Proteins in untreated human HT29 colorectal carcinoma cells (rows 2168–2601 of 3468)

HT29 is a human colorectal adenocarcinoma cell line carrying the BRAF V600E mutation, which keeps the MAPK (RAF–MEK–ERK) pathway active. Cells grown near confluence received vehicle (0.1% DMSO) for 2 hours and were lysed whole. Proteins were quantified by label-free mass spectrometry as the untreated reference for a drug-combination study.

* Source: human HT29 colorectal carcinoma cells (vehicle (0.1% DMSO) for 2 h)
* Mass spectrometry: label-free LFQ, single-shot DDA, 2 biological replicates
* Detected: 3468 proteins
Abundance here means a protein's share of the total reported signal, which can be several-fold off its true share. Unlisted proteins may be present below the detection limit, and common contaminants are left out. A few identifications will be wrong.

TRIR: 25 ppm; NDUFB10: 25 ppm; GMPPB: 25 ppm; PNO1: 25 ppm; RAB18: 25 ppm; COA4: 25 ppm; PATL1: 25 ppm; EIF2B3: 25 ppm; FAF1: 25 ppm; YTHDF1: 25 ppm; MKI67: 25 ppm; NSA2: 25 ppm; POMP: 25 ppm.
TFCP2: 25 ppm; BCL2L1: 25 ppm; PGM3: 25 ppm; ASPSCR1: 25 ppm; SARG: 25 ppm; RRP15: 25 ppm; KGD4: 25 ppm; PPIL3: 25 ppm; PLEK2: 25 ppm; DDAH2: 25 ppm; NACC1: 25 ppm; RB1: 25 ppm; COA6: 25 ppm.
SMARCD2: 25 ppm; YARS2: 25 ppm; ENOPH1: 24 ppm; NUDT9: 24 ppm; ATP1B3: 24 ppm; CDK2: 24 ppm; DUSP12: 24 ppm; ITGA2: 24 ppm; MRPL44: 24 ppm; PRKRA: 24 ppm; CDC40: 24 ppm; SHPK: 24 ppm; CTSH: 24 ppm.
PPP1R2/PPP1R2B: 24 ppm; NSUN5: 24 ppm; NT5C: 24 ppm; CPSF2: 24 ppm; MSI2: 24 ppm; TFPI: 24 ppm; SEC24A: 24 ppm; OXSR1: 24 ppm; DHX38: 24 ppm; ERAL1: 24 ppm; DCTD: 24 ppm; AACS: 24 ppm; HMCES: 24 ppm.
NDUFB4: 24 ppm; IRF3: 24 ppm; CHCHD6: 24 ppm; GOLM1: 24 ppm; B2M: 24 ppm; POLR2I: 24 ppm; SCAMP1: 24 ppm; DAD1: 24 ppm; PPP2R1B: 24 ppm; CAMK2G: 24 ppm; TIGAR: 24 ppm; HEXIM1: 24 ppm; RDH11: 24 ppm.
MTPAP: 23 ppm; RACGAP1: 23 ppm; CLASP1: 23 ppm; ACOT13: 23 ppm; KIFC1: 23 ppm; TSG101: 23 ppm; GADD45GIP1: 23 ppm; STAMBP: 23 ppm; NDUFA12: 23 ppm; SRC: 23 ppm; GPRC5A: 23 ppm; LARP4: 23 ppm; MRPL2: 23 ppm.
TESC: 23 ppm; ACSS1: 23 ppm; CHTF18: 23 ppm; RPE: 23 ppm; TSEN34: 23 ppm; CTR9: 23 ppm; CHLSN: 23 ppm; CHMP1A: 23 ppm; SPTLC1: 23 ppm; C8orf82: 23 ppm; PVR: 23 ppm; CXADR: 23 ppm; LUZP1: 23 ppm.
SH2D4A: 23 ppm; WAPL: 23 ppm; RPRD1A: 23 ppm; NFKB1: 23 ppm; PNKP: 23 ppm; PPFIBP2: 23 ppm; PCID2: 23 ppm; HEBP1: 23 ppm; CYCS: 23 ppm; PARN: 23 ppm; RCL1: 23 ppm; MICOS13: 22 ppm; DUSP3: 22 ppm.
DCTN4: 22 ppm; MRFAP1: 22 ppm; ERLIN2: 22 ppm; RBM28: 22 ppm; ZFAND6: 22 ppm; CNOT2: 22 ppm; RNF214: 22 ppm; GPHN: 22 ppm; ACAD8: 22 ppm; ELP2: 22 ppm; SLC39A14: 22 ppm; AQR: 22 ppm; GALK1: 22 ppm.
QSOX2: 22 ppm; MDC1: 22 ppm; VPS28: 22 ppm; SH3BGRL2: 22 ppm; UNG: 22 ppm; TCF25: 22 ppm; ST3GAL1: 22 ppm; ERCC6L: 22 ppm; THG1L: 22 ppm; CDC73: 22 ppm; PPP2R5E: 22 ppm; DOHH: 22 ppm; TIPRL: 22 ppm.
SPPL2A: 22 ppm; NDUFAF2: 22 ppm; ARHGEF7: 22 ppm; GNS: 22 ppm; ARL3: 22 ppm; TSC22D1: 22 ppm; LAMTOR5: 21 ppm; PDIA5: 21 ppm; RAD23A: 21 ppm; KIF2C: 21 ppm; PCYOX1: 21 ppm; CNOT9: 21 ppm; CSNK1D: 21 ppm.
FERMT1: 21 ppm; MRPL28: 21 ppm; PAPOLA: 21 ppm; RBM15: 21 ppm; SWAP70: 21 ppm; GABARAPL2: 21 ppm; DCXR: 21 ppm; GBF1: 21 ppm; MTA1: 21 ppm; SPOUT1: 21 ppm; REG4: 21 ppm; PRTFDC1: 21 ppm; PLK1: 21 ppm.
MRPL27: 21 ppm; BUD23: 21 ppm; IMP3: 21 ppm; DDI2: 21 ppm; GMPR2: 21 ppm; ITPR3: 21 ppm; STRBP: 21 ppm; EXOC4: 21 ppm; SH3BP1: 21 ppm; STXBP3: 21 ppm; LBR: 21 ppm; C9orf78: 21 ppm; OSTF1: 21 ppm.
DCP1A: 21 ppm; RSF1: 21 ppm; EIF4E2: 21 ppm; FBP1: 21 ppm; MTX1: 21 ppm; EML2: 20 ppm; NCDN: 20 ppm; COMMD9: 20 ppm; MRPS31: 20 ppm; SURF2: 20 ppm; LAMTOR3: 20 ppm; HSPG2: 20 ppm; TMX2: 20 ppm.
XAB2: 20 ppm; ATP6V1H: 20 ppm; TBC1D4: 20 ppm; HGH1: 20 ppm; C12orf57: 20 ppm; PRPF38A: 20 ppm; KDM2A: 20 ppm; PITPNA: 20 ppm; MEPCE: 20 ppm; NDUFA4: 20 ppm; VAC14: 20 ppm; ATP5MF: 20 ppm; EDC3: 20 ppm.
PRKAA1: 20 ppm; UBR7: 20 ppm; YME1L1: 20 ppm; RAB8A: 20 ppm; TECR: 20 ppm; CD9: 20 ppm; PYGL: 20 ppm; NOL3: 20 ppm; PRPSAP2: 20 ppm; ACSL5: 20 ppm; RPUSD2: 20 ppm; PON2: 20 ppm; DNAJC5: 20 ppm.
ATRX: 20 ppm; ABCC3: 20 ppm; CDK5RAP3: 20 ppm; WASF2: 20 ppm; NFS1: 20 ppm; CPOX: 20 ppm; MRPL18: 20 ppm; SCAF4: 20 ppm; UBQLN4: 20 ppm; PMVK: 20 ppm; NOL10: 19 ppm; DHRS11: 19 ppm; TRMT2A: 19 ppm.
MAL2: 19 ppm; ABR: 19 ppm; DPF2: 19 ppm; BCAS1: 19 ppm; NNT: 19 ppm; PLOD1: 19 ppm; CFAP298: 19 ppm; PRIM1: 19 ppm; GOLPH3: 19 ppm; HIBADH: 19 ppm; VAMP7: 19 ppm; DNAAF10: 19 ppm; CMTR1: 19 ppm.
NOP53: 19 ppm; TGOLN2: 19 ppm; DHX16: 19 ppm; DDX52: 19 ppm; CUTA: 19 ppm; ADPRS: 19 ppm; MLKL: 19 ppm; STRN: 19 ppm; MOGS: 19 ppm; USP8: 19 ppm; ENY2: 19 ppm; TMED3: 19 ppm; CDC20: 19 ppm.
CDK5: 19 ppm; COIL: 19 ppm; TTC9C: 19 ppm; NELFA: 19 ppm; STX7: 19 ppm; LRRC40: 19 ppm; ACSF2: 19 ppm; HIP1R: 18 ppm; SEC24B: 18 ppm; DTD1: 18 ppm; WRNIP1: 18 ppm; NUDT15: 18 ppm; WASHC2A/WASHC2C: 18 ppm.
PPFIA1: 18 ppm; PROCR: 18 ppm; USP24: 18 ppm; SLBP: 18 ppm; THOC7: 18 ppm; ZNF787: 18 ppm; DTX3L: 18 ppm; ATP6V0D1: 18 ppm; LSM14B: 18 ppm; SKIC3: 18 ppm; ARIH1: 18 ppm; ARFGEF2: 18 ppm; NHLRC2: 18 ppm.
NCLN: 18 ppm; MAPK3: 18 ppm; DCK: 18 ppm; CHD1: 18 ppm; PSPH: 18 ppm; SCO1: 18 ppm; BOD1L1: 18 ppm; EMC1: 18 ppm; ISY1: 18 ppm; SEC61B: 18 ppm; MOB1A: 18 ppm; GNB1L: 18 ppm; HERC4: 18 ppm.
MMUT: 18 ppm; SDAD1: 18 ppm; HMGCL: 18 ppm; BRAT1: 18 ppm; UGT1A10: 18 ppm; TFB2M: 18 ppm; MCAT: 18 ppm; AURKA: 18 ppm; OVCA2: 18 ppm; LARP7: 17 ppm; KCMF1: 17 ppm; WASL: 17 ppm; GNG12: 17 ppm.
M6PR: 17 ppm; ZFAND5: 17 ppm; CPSF4: 17 ppm; UBR1: 17 ppm; LRRC1: 17 ppm; TOM1L1: 17 ppm; FOXK1: 17 ppm; FIS1: 17 ppm; KLC2: 17 ppm; ITGB6: 17 ppm; MRPS5: 17 ppm; CCDC25: 17 ppm; DRG2: 17 ppm.
ZNF598: 17 ppm; DHODH: 17 ppm; RHPN2: 17 ppm; POLR1E: 17 ppm; VAV2: 17 ppm; ERI1: 17 ppm; CDK12: 17 ppm; PDLIM7: 17 ppm; OGFOD1: 17 ppm; PARP4: 17 ppm; POLR2G: 17 ppm; TAF10: 17 ppm; IRAK1: 17 ppm.
CHEK1: 17 ppm; ZNF830: 17 ppm; PTPN12: 17 ppm; PAAF1: 17 ppm; MOB4: 17 ppm; SAAL1: 17 ppm; LXN: 17 ppm; PPAN: 17 ppm; FASTKD2: 17 ppm; DPP9: 17 ppm; UBFD1: 17 ppm; REPIN1: 17 ppm; MRPL57: 17 ppm.
ASH2L: 17 ppm; SNTB1: 17 ppm; ADGRE5: 17 ppm; GSK3A: 17 ppm; DSCC1: 17 ppm; PHLDB2: 17 ppm; PPP4R1: 17 ppm; VPS26B: 17 ppm; GNE: 17 ppm; RRP8: 16 ppm; NCBP3: 16 ppm; FHL3: 16 ppm; KYAT3: 16 ppm.
ZNF330: 16 ppm; MTCH1: 16 ppm; UBQLN2: 16 ppm; WDR55: 16 ppm; NFKBIB: 16 ppm; HSD17B2: 16 ppm; KPNA6: 16 ppm; WASHC5: 16 ppm; ILVBL: 16 ppm; VPS37B: 16 ppm; SBNO1: 16 ppm; PDZD11: 16 ppm; CASP3: 16 ppm.
CUL2: 16 ppm; APLP2: 16 ppm; DCAF1: 16 ppm; GCDH: 16 ppm; METTL2B/METTL2A: 16 ppm; MPRIP: 16 ppm; MCRIP1: 16 ppm; DIMT1: 16 ppm; DHCR24: 16 ppm; EPHB4: 16 ppm; IPO8: 16 ppm; RABL6: 16 ppm; GLA: 16 ppm.
CETN2: 16 ppm; GCC2: 16 ppm; MRPS25: 16 ppm; PEX19: 16 ppm; ZC3HC1: 16 ppm; ZFAND1: 16 ppm; RBM33: 16 ppm; CRELD2: 16 ppm; LANCL2: 16 ppm; DNAJC10: 16 ppm; STK4: 16 ppm; CKMT1A: 16 ppm; FAHD2A: 16 ppm.
GOLIM4: 16 ppm; NBN: 16 ppm; DRAP1: 16 ppm; YTHDC1: 16 ppm; KIF4A/KIF4B: 16 ppm; GMPPA: 16 ppm; CFAP20: 16 ppm; SMARCA1: 16 ppm; NSUN7: 16 ppm; CKAP4: 15 ppm; ABCC1: 15 ppm; PPIL4: 15 ppm; PRCC: 15 ppm.
PPHLN1: 15 ppm; RABEPK: 15 ppm; HDHD2: 15 ppm; MRPL41: 15 ppm; DERA: 15 ppm; RAP2C: 15 ppm; LEO1: 15 ppm; TRNT1: 15 ppm; SUPT4H1: 15 ppm; EARS2: 15 ppm; JMJD6: 15 ppm; EXOC7: 15 ppm; LPP: 15 ppm.
MAPK13: 15 ppm; SIN3A: 15 ppm; EPB41L1: 15 ppm; EIF2B4: 15 ppm; CDK4: 15 ppm; RPF1: 15 ppm; SAMHD1: 15 ppm; PDCL3: 15 ppm; UFL1: 15 ppm; ZC3HAV1L: 15 ppm; COQ9: 15 ppm; SCAF8: 15 ppm; OGA: 15 ppm.
ZMYND8: 15 ppm; NEU1: 15 ppm; SETD7: 15 ppm; EXOSC8: 15 ppm; EZH2: 15 ppm.